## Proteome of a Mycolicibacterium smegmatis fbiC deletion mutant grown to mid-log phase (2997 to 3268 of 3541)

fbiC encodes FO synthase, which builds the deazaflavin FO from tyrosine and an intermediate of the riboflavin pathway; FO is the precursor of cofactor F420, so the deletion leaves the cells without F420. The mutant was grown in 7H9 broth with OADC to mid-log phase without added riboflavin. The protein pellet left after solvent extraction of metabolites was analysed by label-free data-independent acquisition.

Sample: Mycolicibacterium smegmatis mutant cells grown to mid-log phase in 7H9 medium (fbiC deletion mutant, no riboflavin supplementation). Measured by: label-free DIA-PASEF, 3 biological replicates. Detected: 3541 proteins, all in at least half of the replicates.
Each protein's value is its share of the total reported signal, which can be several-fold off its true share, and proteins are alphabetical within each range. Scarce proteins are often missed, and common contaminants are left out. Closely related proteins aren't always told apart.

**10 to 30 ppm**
* araA L-arabinose isomerase
* aspA aspartate ammonia-lyase
* bioB Biotin synthase
* bioF 8-amino-7-oxononanoate synthase
* cyp125 Steroid C26-monooxygenase
* eccA3 ESX-3 secretion system protein EccA3
* eccD1 probable conserved transmembrane protein
* galK galactokinase
* hmgA homogentisate 1,2-dioxygenase
* hydA dihydropyrimidinase
* katA catalase KatA
* ligB DNA ligase B
* lppH putative conserved lipoprotein lpph
* mazF Probable endoribonuclease MazF
* menA 1,4-dihydroxy-2-naphthoate octaprenyltransferase
* metXA Homoserine O-acetyltransferase
* mmpL11 Mycolic acid-containing lipids exporter MmpL11
* mscL large conductance mechanosensitive channel protein
* MSMEG_0027 Membrane associated protein
* MSMEG_0079 Transmembrane protein
* MSMEG_0107 cell envelope-related function transcriptional attenuator common domain
* MSMEG_0117 Hydrolase
* MSMEG_0118 Zinc finger CGNR domain-containing protein
* MSMEG_0128 thioesterase superfamily protein
* MSMEG_0132 ABC transporter permease
* MSMEG_0176 glutamine ABC transporter periplasmic-binding protein
* MSMEG_0219 RNA polymerase sigma-70 factor, family protein
* MSMEG_0222 Uncharacterized protein
* MSMEG_0259 enoyl-CoA hydratase/isomerase
* MSMEG_0282 Ethyl tert-butyl ether degradation protein EthD
* MSMEG_0302 peptidase, S9A/B/C families
* MSMEG_0305 acyltransferase domain protein
* MSMEG_0306 arylamine N-acetyltransferase
* MSMEG_0383 conserved hypothetical protein
* MSMEG_0465 transcriptional regulator, TetR family protein
* MSMEG_0509 transcriptional regulatory protein
* MSMEG_0523 DNA-binding protein
* MSMEG_0565 putative glycosyl transferases group 1
* MSMEG_0567 selenophosphate synthetase
* MSMEG_0568 radical SAM domain protein
* MSMEG_0597 DNA ligase D polymerase domain-containing protein
* MSMEG_0613 ER-bound oxygenase mpaB/mpaB'/Rubber oxygenase catalytic domain-containing protein
* MSMEG_0637 iron-sulfur binding oxidoreductase
* MSMEG_0661 glutamate-1-semialdehyde 2,1-aminomutase
* MSMEG_0662 putrescine transport ATP-binding protein PotG
* MSMEG_0742 probable transcriptional regulatory protein
* MSMEG_0746 carbon-monoxide dehydrogenase, large subunit
* MSMEG_0749 carbon monoxide dehydrogenase subunit G (CoxG) family protein
* MSMEG_0833 Fis family transcriptional regulator
* MSMEG_0848 NADH ubiquinone oxidoreductase subunit 5
* MSMEG_0860 CDP-diacylglycerol--serine O-phosphatidyltransferase
* MSMEG_0865 bacterial membrane flanked domain family protein
* MSMEG_0884 glyoxalase family protein
* MSMEG_0885 Mce-associated membrane protein
* MSMEG_0932 ROK family protein
* MSMEG_0980 signal transduction histidine kinase
* MSMEG_1066 Uncharacterized protein
* MSMEG_1079 N,N-dimethylformamidase alpha subunit domain-containing protein
* MSMEG_1084 peptide/opine/nickel uptake family protein ABC transporter, periplasmic substrate-binding protein, putative
* MSMEG_1089 Uncharacterized protein
* MSMEG_1116 gamma-glutamylisopropylamide synthetase
* MSMEG_1194 Uncharacterized protein
* MSMEG_1203 methoxy mycolic acid synthase 1
* MSMEG_1248 Uncharacterized protein
* MSMEG_1279 Uncharacterized protein MSMEG_1279/MSMEI_1241
* MSMEG_1282 Hypothetical cytosolic protein
* MSMEG_1286 sulfatase family protein
* MSMEG_1295 transthyretin
* MSMEG_1487 Putative zinc-finger domain-containing protein
* MSMEG_1493 sensor histidine kinase
* MSMEG_1499 Oxygenase
* MSMEG_1581 SnoaL-like domain-containing protein
* MSMEG_1631 DNA-binding protein
* MSMEG_1692 ECF-family protein RNA polymerase sigma factor
* MSMEG_1711 ATP binding protein of ABC transporter
* MSMEG_1738 probable conserved transmembrane protein
* MSMEG_1740 dehydrogenase/reductase SDR family protein member 4
* MSMEG_1773 Iron-containing redox enzyme family protein
* MSMEG_1776 ribonuclease Z
* MSMEG_1794 dehydrogenase
* MSMEG_1861 Uncharacterized protein
* MSMEG_1932 MmpS3 protein
* MSMEG_2006 2,3-dihydroxybiphenyl 1,2-dioxygenase
* MSMEG_2030 transcriptional regulator, TetR family protein
* MSMEG_2046 GlcNAc-PI de-N-acetylase family protein
* MSMEG_2049 putative transcriptional regulator, TetR family protein
* MSMEG_2066 SnoaL-like domain-containing protein
* MSMEG_2140 Fic protein family protein
* MSMEG_2260 putative transcriptional regulator
* MSMEG_2279 3-hydroxyacyl-CoA dehydrogenase type-2
* MSMEG_2344 dehydrogenase
* MSMEG_2415 hemerythrin HHE cation binding region
* MSMEG_2428 DNA-binding protein
* MSMEG_2429 aldo/keto reductase
* MSMEG_2439 LppW protein
* MSMEG_2447 regulatory protein
* MSMEG_2462 carbon-monoxide dehydrogenase
* MSMEG_2472 AsnC-family protein transcriptional regulator
* MSMEG_2476 MarR family protein transcriptional regulatory protein
* MSMEG_2535 dehydrogenase/reductase SDR family protein member 10
* MSMEG_2556 beta-glucosidase
* MSMEG_2571 cupin 2, conserved barrel
* MSMEG_2589 DUF2000 domain-containing protein
* MSMEG_2591 Uncharacterized protein
* MSMEG_2600 regulatory protein
* MSMEG_2610 cobalt transport protein ATP-binding subunit
* MSMEG_2620 Glyoxalase-like domain-containing protein
* MSMEG_2686 Transmembrane protein
* MSMEG_2792 Clp amino terminal domain protein
* MSMEG_2879 acyl-CoA dehydrogenase
* MSMEG_2883 feruloyl-CoA synthetase
* MSMEG_2920 aldo/keto reductase
* MSMEG_2926 glycine betaine/carnitine/choline transport ATP-binding protein opuCA
* MSMEG_2928 Uncharacterized protein
* MSMEG_2953 ethyl tert-butyl ether degradation EthD
* MSMEG_3092 transcriptional regulator, sugar-binding family protein
* MSMEG_3094 oxidoreductase, zinc-binding dehydrogenase family protein
* MSMEG_3113 carbohydrate kinase, fggy
* MSMEG_3192 Mycothiol-dependent maleylpyruvate isomerase metal-binding domain-containing protein
* MSMEG_3244 Uncharacterized protein
* MSMEG_3260 LysR-family protein transcriptional regulator
* MSMEG_3267 Transporter
* MSMEG_3325 Uncharacterized protein
* MSMEG_3326 Putative glutamate--cysteine ligase 2-2
* MSMEG_3338 oxidoreductase, FAD/FMN-binding
* MSMEG_3344 Uncharacterized protein
* MSMEG_3355 NmrA-like domain-containing protein
* MSMEG_3406 putative transcriptional regulator, TetR family protein
* MSMEG_3408 Zinc finger CGNR domain-containing protein
* MSMEG_3415 MarR-family protein regulatory protein
* MSMEG_3419 Ferritin-like domain-containing protein
* MSMEG_3459 Transmembrane protein
* MSMEG_3520 TetR-family protein transcriptional regulator
* MSMEG_3525 transcriptional regulator, XRE family protein
* MSMEG_3527 putative HTH-type transcriptional regulator
* MSMEG_3566 FadD16 protein
* MSMEG_3578 putative cyclase
* MSMEG_3606 transcriptional regulator
* MSMEG_3633 ferric cations import ATP-binding protein FbpC
* MSMEG_3715 linear gramicidin synthetase subunit C
* MSMEG_3726 alcohol dehydrogenase
* MSMEG_3731 dipeptidase 2
* MSMEG_3782 endoribonuclease L-PSP, putative
* MSMEG_3807 TetR-type regulator
* MSMEG_3840 LysR-family protein transcriptional regulator
* MSMEG_3850 alkanesulfonate monooxygenase family protein
* MSMEG_3852 aliphatic sulfonate binding protein
* MSMEG_4003 DUF4380 domain-containing protein
* MSMEG_4032 zinc-binding alcohol dehydrogenase
* MSMEG_4043 amidohydrolase 2
* MSMEG_4046 L-carnitine dehydratase/bile acid-inducible protein F
* MSMEG_4047 dihydropteroate synthase
* MSMEG_4059 haloacid dehalogenase, type II
* MSMEG_4111 alpha-methylacyl-CoA racemase
* MSMEG_4115 3-hydroxybutyryl-CoA dehydrogenase
* MSMEG_4167 alcohol dehydrogenase B
* MSMEG_4209 integral membrane protein
* MSMEG_4246 probable conserved integral membrane protein
* MSMEG_4256 NLP/P60 family protein
* MSMEG_4304 regulatory protein
* MSMEG_4333 transcriptional regulator, TetR family protein
* MSMEG_4344 putative monooxygenase
* MSMEG_4389 monooxygenase, NtaA/SnaA/SoxA family protein
* MSMEG_4431 putative regulatory protein
* MSMEG_4477 hydrolase, alpha/beta hydrolase fold family protein
* MSMEG_4524 anthranilate synthase component I
* MSMEG_4557 ABC transporter, ATP-binding protein
* MSMEG_4560 periplasmic binding protein
* MSMEG_4576 SpfH domain protein
* MSMEG_4586 ABC nitrate/sulfonate/bicarbonate family protein transporter, periplasmic ligand binding protein
* MSMEG_4592 acyl-CoA dehydrogenase family protein
* MSMEG_4637 DUF3445 domain-containing protein
* MSMEG_4649 phytanoyl-CoA dioxygenase
* MSMEG_4670 N-glycosylation
* MSMEG_4695 protozoan/cyanobacterial globin family protein
* MSMEG_4718 transcriptional regulator, TetR family protein
* MSMEG_4728 condensation domain protein
* MSMEG_4734 PE-PPE domain-containing protein
* MSMEG_4828 alcohol dehydrogenase, zinc-binding
* MSMEG_4888 periplasmic binding proteins and sugar binding domain of the LacI family protein, putative
* MSMEG_4893 Putative neutral zinc metallopeptidase
* MSMEG_4894 DUF4333 domain-containing protein
* MSMEG_4933 DUF2550 family protein
* MSMEG_4973 glyoxalase/bleomycin resistance protein/dioxygenase
* MSMEG_4995 oligopeptide transport system permease protein AppB
* MSMEG_5020 acetoin(diacetyl) reductase
* MSMEG_5022 flavin-containing monooxygenase FMO
* MSMEG_5090 Uncharacterized protein
* MSMEG_5102 ABC transporter ATP-binding protein
* MSMEG_5116 DUF309 domain-containing protein
* MSMEG_5118 nudix hydrolase
* MSMEG_5162 cinnamoyl ester hydrolase
* MSMEG_5165 integral membrane protein
* MSMEG_5189 oxidoreductase
* MSMEG_5190 TetR-family protein transcriptional regulator
* MSMEG_5202 conserved membrane protein
* MSMEG_5205 O-acyltransferase WSD1 C-terminal domain-containing protein
* MSMEG_5210 Hydrolase
* MSMEG_5282 transcriptional regulator
* MSMEG_5315 gp35 protein
* MSMEG_5317 DUF3060 domain-containing protein
* MSMEG_5372 sensor protein KdpD
* MSMEG_5376 Peptidase
* MSMEG_5395 sensor protein KdpD
* MSMEG_5400 dehydrogenase
* MSMEG_5405 transcriptional regulator, ArsR family protein
* MSMEG_5410 radical SAM domain protein
* MSMEG_5447 Polyprenol-phosphate-mannose--protein mannosyltransferase
* MSMEG_5479 type I antifreeze protein
* MSMEG_5502 Uncharacterized protein
* MSMEG_5521 acetyl-CoA acetyltransferase
* MSMEG_5565 THAP4-like heme-binding domain-containing protein
* MSMEG_5573 sugar ABC transporter permease protein
* MSMEG_5597 transcriptional regulator, TetR family protein
* MSMEG_5601 Uncharacterized protein
* MSMEG_5615 DUF985 domain-containing protein
* MSMEG_5633 feruloyl-CoA synthetase
* MSMEG_5657 transcriptional regulator, LysR family protein
* MSMEG_5660 ABC transporter ATP-binding protein
* MSMEG_5688 regulatory protein, MarR
* MSMEG_5708 DUF2510 domain-containing protein
* MSMEG_5842 Transmembrane protein
* MSMEG_5865 Nuclear transport factor 2 family protein
* MSMEG_5909 oxidoreductase
* MSMEG_5959 BioF2-like acetyltransferase domain-containing protein
* MSMEG_5965 Uncharacterized protein
* MSMEG_6014 putative acyl-CoA dehydrogenase
* MSMEG_6017 aminotransferase, class I
* MSMEG_6019 ABC-type sugar transport system ATPase component
* MSMEG_6031 Putative short-chain type dehydrogenase/reductase MSMEG_6031/MSMEI_5872
* MSMEG_6061 TIGR03943 family protein
* MSMEG_6062 Fe uptake system permease
* MSMEG_6135 Uncharacterized protein
* MSMEG_6139 putative HTH-type transcriptional regulator
* MSMEG_6150 4-carboxymuconolactone decarboxylase
* MSMEG_6177 galactonate dehydratase
* MSMEG_6196 gaba permease
* MSMEG_6209 Uncharacterized protein
* MSMEG_6224 Retinal pigment epithelial membrane protein
* MSMEG_6253 fur family protein transcriptional regulator
* MSMEG_6262 FwdC/FmdC family protein
* MSMEG_6267 thiocyanate hydrolase gamma subunit
* MSMEG_6292 transcription elongation factor GreA
* MSMEG_6368 DNA-binding protein
* MSMEG_6369 O-antigen export system, permease protein
* MSMEG_6480 putative transcriptional regulatory protein
* MSMEG_6484 glycosyl transferase
* MSMEG_6487 2-hydroxy-3-carboxy-6-oxo-7-methylocta-2, 4-dienoate decarboxylase
* MSMEG_6508 MarR-family protein transcriptional regulator
* MSMEG_6627 nitroreductase family protein
* MSMEG_6647 citrate synthase 2
* MSMEG_6649 Methylenetetrahydrofolate reductase
* MSMEG_6658 alpha/beta hydrolase fold
* MSMEG_6660 permease, cytosine/purines, uracil, thiamine, allantoin family protein
* MSMEG_6705 regulatory protein
* MSMEG_6720 epoxide hydrolase
* MSMEG_6724 ABC-type cobalt transport system
* MSMEG_6739 Uncharacterized protein
* MSMEG_6784 beta-lactamase
* MSMEG_6790 AP endonuclease, family protein 2
* MSMEG_6858 epoxide hydrolase 1
* MSMEG_6864 putative transcription regulator
* MSMEG_6871 glucarate dehydratase
* MSMEG_6877 branched-chain amino acid transport system ATP-binding protein
* MSMEG_6908 putative HTH-type transcriptional regulator
* murQ N-acetylmuramic acid 6-phosphate etherase
* panE 2-dehydropantoate 2-reductase
* pcaH protocatechuate 3,4-dioxygenase, beta subunit
* prmC Release factor glutamine methyltransferase
* radA DNA repair protein RadA
* rseA Anti-sigma-E factor RseA
* scpA segregation and condensation protein A